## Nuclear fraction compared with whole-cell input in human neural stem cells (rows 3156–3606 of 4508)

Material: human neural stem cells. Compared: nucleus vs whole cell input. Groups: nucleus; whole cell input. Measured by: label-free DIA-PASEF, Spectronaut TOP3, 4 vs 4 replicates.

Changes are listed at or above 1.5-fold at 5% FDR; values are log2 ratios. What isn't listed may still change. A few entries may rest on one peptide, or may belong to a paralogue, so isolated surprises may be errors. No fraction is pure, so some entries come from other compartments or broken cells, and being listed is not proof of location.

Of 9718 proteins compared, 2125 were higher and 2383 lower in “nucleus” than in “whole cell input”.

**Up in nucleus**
gene	log2_ratio	replicates_agreeing
CHD8	+1.0	4/4
DENND5B	+1.0	4/4
ZSCAN29	+1.0	4/4
SRRM1	+1.0	4/4
IMMP1L	+1.0	3/3
CPSF4	+1.0	4/4
RIGI	+1.0	2/2
SLC1A5	+1.0	4/4
AFF1	+1.0	4/4
SF3B6	+1.0	4/4
DDX39A	+1.0	4/4
USP27X	+1.0	4/4
SLF2	+1.0	4/4
ESRRB	+1.0	4/4
PDLIM7	+0.9	4/4
CENPM	+0.9	4/4
RNF34	+0.9	4/4
MYH13	+0.9	4/4
HTRA1	+0.9	4/4
ZSCAN9	+0.9	4/4
CDH2	+0.9	4/4
DENND6A	+0.9	4/4
NUP50	+0.9	4/4
TRIOBP	+0.9	4/4
ACTN3	+0.9	4/4
EP400P1	+0.9	4/4
MAD2L2	+0.9	4/4
SARS2	+0.9	4/4
NKAPD1	+0.9	4/4
ABCC11	+0.9	3/3
JAM3	+0.9	4/4
ATP2B2	+0.9	4/4
AFG2A	+0.9	4/4
UNC93B1	+0.9	4/4
ZNF70	+0.9	4/4
ZNF445	+0.9	4/4
PPIB	+0.9	4/4
SELENOH	+0.9	4/4
EBNA1BP2	+0.9	4/4
CLK1	+0.9	4/4
CIRBP	+0.9	4/4
CYB561	+0.9	4/4
PPP1R26	+0.9	4/4
TRRAP	+0.9	4/4
LENG8	+0.9	4/4
NUDT16L1	+0.9	4/4
SEMA7A	+0.9	4/4
NEIL2	+0.9	4/4
DDX1	+0.9	4/4
ERC2	+0.9	4/4
BOD1L1	+0.9	4/4
ZMAT5	+0.9	4/4
MAD1L1	+0.9	4/4
CSNK1G2	+0.9	4/4
CWC27	+0.9	4/4
TAF10	+0.9	4/4
PKDCC	+0.9	3/3
FAM98A	+0.9	4/4
SERPINF1	+0.9	4/4
MFSD3	+0.9	4/4
ACVR2A	+0.9	4/4
ATP1B3	+0.9	4/4
SEMA6D	+0.9	4/4
POTEE	+0.9	4/4
DDX3X	+0.9	4/4
DCAF17	+0.9	4/4
CCDC85B	+0.9	4/4
INTS6L	+0.9	4/4
SSBP4	+0.9	4/4
MTRF1	+0.9	4/4
ZNF320	+0.9	4/4
GOLGA7	+0.9	4/4
INTS11	+0.9	4/4
FOXJ2	+0.9	4/4
ZNF268	+0.9	4/4
BFAR	+0.9	4/4
ZNF236	+0.9	4/4
RNF122	+0.9	3/3
CORO2B	+0.9	4/4
NTM	+0.9	4/4
FGF2	+0.9	4/4
TIGD5	+0.9	4/4
ZDHHC18	+0.9	4/4
RETSAT	+0.9	4/4
KDM5D	+0.9	4/4
RAP2A	+0.9	4/4
PDE9A	+0.9	4/4
ZNF566	+0.9	4/4
PPP1R18	+0.9	4/4
PVR	+0.9	4/4
SH3D19	+0.9	4/4
ADAMTS1	+0.9	4/4
ANTXR2	+0.9	4/4
TIMP3	+0.9	4/4
KLHL3	+0.9	4/4
NOVA1	+0.9	4/4
PMF1	+0.9	4/4
POM121C	+0.9	4/4
PLXDC2	+0.9	4/4
PLAGL2	+0.9	4/4
CCDC137	+0.9	4/4
SMAD4	+0.9	4/4
FLOT2	+0.9	4/4
CNNM4	+0.9	4/4
TMA16	+0.9	4/4
KCTD1	+0.9	4/4
RPA2	+0.9	4/4
RNMT	+0.9	4/4
NCOR1	+0.9	4/4
ODF2	+0.9	4/4
SLC1A3	+0.9	4/4
ENPP1	+0.9	4/4
URB2	+0.9	4/4
DDX10	+0.9	4/4
MSANTD2	+0.9	4/4
SEH1L	+0.9	4/4
EAF1	+0.9	4/4
IQSEC2	+0.9	4/4
PRC1	+0.9	4/4
TOP3A	+0.9	4/4
ITGB3BP	+0.9	4/4
ATP11A	+0.9	4/4
ZNF746	+0.9	4/4
PDE1B	+0.9	4/4
ZKSCAN8	+0.9	4/4
NR6A1	+0.9	4/4
KIAA1549	+0.9	4/4
MTBP	+0.9	4/4
TMEM129	+0.9	4/4
TMEM135	+0.9	3/3
AMOT	+0.9	4/4
SSH1	+0.9	4/4
PLCB3	+0.9	4/4
DNAJC9	+0.9	4/4
ZHX3	+0.9	4/4
GTF3C2	+0.9	4/4
CENPO	+0.9	4/4
SDK2	+0.9	4/4
ZNF606	+0.9	4/4
ZNF106	+0.9	4/4
ATF7IP2	+0.9	4/4
SH3BP1	+0.9	4/4
TPRN	+0.9	4/4
RRP1B	+0.9	4/4
TXNL4A	+0.9	4/4
LSM5	+0.9	4/4
POLR1D	+0.9	4/4
ZNF664	+0.9	4/4
INTS2	+0.9	4/4
ZCCHC17	+0.9	4/4
SSBP3	+0.9	4/4
HOMER1	+0.9	4/4
LMO7	+0.9	4/4
PAPOLG	+0.9	4/4
TCEANC2	+0.9	4/4
ZNF142	+0.9	4/4
SEMA3A	+0.9	4/4
NUSAP1	+0.9	4/4
LDB2	+0.9	4/4
PCNX3	+0.9	4/4
OCLN	+0.9	4/4
GPANK1	+0.9	4/4
PNO1	+0.9	4/4
RASA3	+0.9	4/4
NPAT	+0.9	4/4
NUAK2	+0.9	4/4
TRIM26	+0.9	4/4
VANGL2	+0.9	4/4
ZNF655	+0.9	4/4
TJP3	+0.9	4/4
CLK3	+0.9	4/4
RTCB	+0.9	4/4
ZDHHC2	+0.9	4/4
HDX	+0.9	4/4
MELTF	+0.9	4/4
NACC1	+0.9	4/4
SYDE1	+0.9	4/4
POLL	+0.9	4/4
RBM26	+0.9	4/4
NUP58	+0.8	4/4
GTPBP3	+0.8	4/4
SF1	+0.8	4/4
ZNF620	+0.8	4/4
POLG	+0.8	4/4
ZCRB1	+0.8	4/4
BAHD1	+0.8	4/4
CACNA1H	+0.8	4/4
MYO1B	+0.8	4/4
BRMS1L	+0.8	4/4
PTN	+0.8	4/4
TMEM201	+0.8	4/4
TRIQK	+0.8	4/4
RRP15	+0.8	4/4
PIMREG	+0.8	4/4
RBL1	+0.8	4/4
ZNF584	+0.8	3/3
XPA	+0.8	4/4
C2CD3	+0.8	3/3
ASXL2	+0.8	4/4
ZBTB24	+0.8	4/4
HNRNPF	+0.8	4/4
TMEM94	+0.8	4/4
SLC4A8	+0.8	4/4
ZNF10	+0.8	4/4
NPY2R	+0.8	3/3
SETD2	+0.8	4/4
ZNF714	+0.8	4/4
FYB1	+0.8	4/4
H1-3	+0.8	4/4
TAOK2	+0.8	4/4
TIMP2	+0.8	4/4
TMEM35B	+0.8	4/4
MPDZ	+0.8	4/4
GPRC5B	+0.8	4/4
NCBP1	+0.8	4/4
STRBP	+0.8	4/4
ZDHHC20	+0.8	4/4
NUP43	+0.8	4/4
MTERF1	+0.8	4/4
PLEKHA4	+0.8	4/4
MCAM	+0.8	4/4
QKI	+0.8	4/4
DRAP1	+0.8	4/4
PALS1	+0.8	4/4
TSPAN18	+0.8	4/4

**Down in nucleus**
symbol	log2_ratio	replicates_agreeing
PYCR3	-1.0	4/4
AFG3L2	-1.0	4/4
GOLPH3	-1.0	4/4
ELP5	-1.0	4/4
PEF1	-1.0	4/4
CDC25C	-1.0	4/4
BZW2	-1.0	4/4
RPL24	-1.0	4/4
TRAFD1	-1.0	4/4
DGUOK	-1.0	4/4
GDAP2	-1.0	4/4
SMG9	-1.0	4/4
NCS1	-1.0	4/4
EEF1E1	-1.0	4/4
DCTN2	-1.0	4/4
SNX30	-1.0	4/4
BLOC1S4	-1.0	4/4
TTLL5	-1.0	4/4
WDR47	-1.0	4/4
KBTBD8	-1.0	4/4
PATL1	-1.0	4/4
MESD	-1.0	4/4
MT-ND3	-1.0	4/4
KLHL22	-1.0	4/4
HTT	-1.0	4/4
GTF2A2	-1.0	4/4
AK6	-1.0	4/4
NIPSNAP2	-1.0	4/4
MRPL2	-1.0	4/4
SLC30A7	-1.0	4/4
NCDN	-1.0	4/4
CAPG	-1.0	3/3
ENOSF1	-1.0	3/3
OSTF1	-1.0	4/4
YPEL5	-1.0	4/4
BLOC1S5	-1.0	4/4
DDX28	-1.0	4/4
CCT2	-1.0	4/4
ALS2	-1.0	4/4
MRFAP1L2	-1.0	4/4
DDX19A	-1.0	4/4
SDHAF2	-1.0	4/4
GOLGA3	-1.0	4/4
SEPTIN2	-1.0	4/4
RAD51	-1.0	4/4
CHCHD6	-1.0	4/4
FRYL	-1.0	4/4
CRKL	-1.0	4/4
VMA22	-1.0	4/4
CHN1	-1.0	4/4
HAX1	-1.0	4/4
SLC30A6	-1.0	4/4
COPA	-1.0	4/4
FLCN	-1.0	4/4
SKIC2	-1.0	4/4
MTMR3	-1.0	4/4
IGFBP2	-1.0	4/4
CORO7	-1.0	4/4
MRPS21	-1.0	4/4
FCHO2	-1.0	4/4
THAP12	-1.0	4/4
HINT3	-1.0	4/4
MRPL10	-1.0	4/4
DUS1L	-1.0	4/4
SHARPIN	-1.0	3/3
ADK	-1.0	4/4
IP6K1	-1.0	4/4
PTPN11	-1.0	4/4
KCMF1	-1.0	4/4
YWHAG	-1.0	4/4
ANKMY2	-1.0	4/4
SSB	-1.0	4/4
ARFGAP1	-1.0	4/4
UBLCP1	-1.0	4/4
SEPTIN5	-1.0	4/4
BCL10	-1.0	4/4
Q6ZSR9	-1.0	4/4
PUS1	-1.0	4/4
UBE4A	-1.0	4/4
TPM4	-1.0	4/4
ACTR1A	-1.0	4/4
PDHX	-1.0	4/4
LIG1	-1.0	4/4
GMFB	-1.0	4/4
CASTOR2	-1.0	4/4
TOMM5	-1.0	4/4
RPS8	-1.0	4/4
RPS3A	-1.0	4/4
TIMM44	-1.0	4/4
DNM1L	-1.0	4/4
PRKAG1	-1.0	4/4
CNOT9	-1.0	4/4
GLB1	-1.0	4/4
PI4KB	-1.0	4/4
NENF	-1.0	4/4
ACAD9	-1.0	4/4
SIAH1	-1.0	3/3
SEPTIN6	-1.0	4/4
MRPL43	-1.0	4/4
SNCA	-1.0	4/4
SEPSECS	-1.0	4/4
NFS1	-1.0	4/4
TSSC4	-1.0	4/4
SLC25A46	-1.0	4/4
TRIO	-1.0	4/4
FBXO30	-1.0	4/4
NT5DC3	-1.0	4/4
DNAL1	-1.0	4/4
CNST	-1.0	4/4
SPG11	-1.0	4/4
ARSB	-0.9	4/4
CUL2	-0.9	4/4
SMYD4	-0.9	4/4
ATXN2L	-0.9	4/4
ECD	-0.9	4/4
DCTN5	-0.9	4/4
HACL1	-0.9	4/4
MMACHC	-0.9	4/4
ERP29	-0.9	4/4
SEC23A	-0.9	4/4
TES	-0.9	4/4
METTL26	-0.9	4/4
AARSD1	-0.9	4/4
TNPO1	-0.9	4/4
YWHAZ	-0.9	4/4
PIK3R4	-0.9	4/4
UBE2E3	-0.9	4/4
SYS1	-0.9	4/4
DNAAF6	-0.9	4/4
ATF7IP	-0.9	4/4
UNC13B	-0.9	4/4
TRIT1	-0.9	4/4
SPDL1	-0.9	4/4
WFIKKN1	-0.9	4/4
FIGN	-0.9	4/4
DPH1	-0.9	4/4
NAA15	-0.9	4/4
TRAPPC6A	-0.9	3/3
TOR2A	-0.9	4/4
IGBP1	-0.9	4/4
MTERF3	-0.9	4/4
FBXO2	-0.9	4/4
ATP6V1D	-0.9	4/4
VPS16	-0.9	4/4
SURF2	-0.9	3/3
CYC1	-0.9	4/4
CAND1	-0.9	4/4
CUL3	-0.9	4/4
AVL9	-0.9	4/4
ATR	-0.9	4/4
FLNC	-0.9	4/4
PHKA1	-0.9	4/4
STAMBP	-0.9	4/4
STAM2	-0.9	4/4
TBK1	-0.9	4/4
TNS3	-0.9	4/4
DYNC2LI1	-0.9	4/4
BCR	-0.9	4/4
HCCS	-0.9	4/4
HSPA4	-0.9	4/4
MAPK8IP3	-0.9	4/4
QRICH1	-0.9	4/4
COX20	-0.9	4/4
RO60	-0.9	4/4
TTC33	-0.9	4/4
RTN1	-0.9	4/4
CEP78	-0.9	4/4
EHD4	-0.9	4/4
MRPL9	-0.9	4/4
NUB1	-0.9	4/4
UBE4B	-0.9	4/4
TOR3A	-0.9	4/4
TRAPPC12	-0.9	4/4
IRS2	-0.9	4/4
CYRIB	-0.9	4/4
DMAC1	-0.9	4/4
DPYSL4	-0.9	4/4
CFAP298	-0.9	4/4
VPS33A	-0.9	4/4
FOCAD	-0.9	4/4
NES	-0.9	4/4
CHMP2B	-0.9	4/4
SETD9	-0.9	4/4
WDCP	-0.9	4/4
UBR7	-0.9	4/4
SLK	-0.9	4/4
TRAF6	-0.9	4/4
BSDC1	-0.9	4/4
UBE2N	-0.9	4/4
CHMP4A	-0.9	4/4
MRPS14	-0.9	4/4
LTV1	-0.9	4/4
COPS7B	-0.9	4/4
PRKAA2	-0.9	4/4
LACTB2	-0.9	4/4
DCP2	-0.9	4/4
TPRKB	-0.9	4/4
ACTR10	-0.9	4/4
ZNRD2	-0.9	4/4
ARMH3	-0.9	4/4
TTI1	-0.9	4/4
TUBB	-0.9	4/4
SEC24C	-0.9	4/4
UBE2D3	-0.9	4/4
CAST	-0.9	4/4
GPSM1	-0.9	4/4
TBC1D4	-0.9	4/4
RABEPK	-0.9	4/4
CCT4	-0.9	4/4
GRK2	-0.9	4/4
FEZ1	-0.9	4/4
ARMC8	-0.9	4/4
NDUFA6	-0.9	4/4
ARAF	-0.9	4/4
ZWILCH	-0.9	4/4
KBTBD2	-0.9	4/4
CLPX	-0.9	4/4
DUT	-0.9	4/4
RIC8B	-0.9	4/4
STRN4	-0.9	4/4
LYRM2	-0.9	4/4
RGS10	-0.9	4/4
PIP4K2C	-0.9	4/4
UBE2E2	-0.9	4/4
RNF13	-0.9	4/4
MAD2L1	-0.9	4/4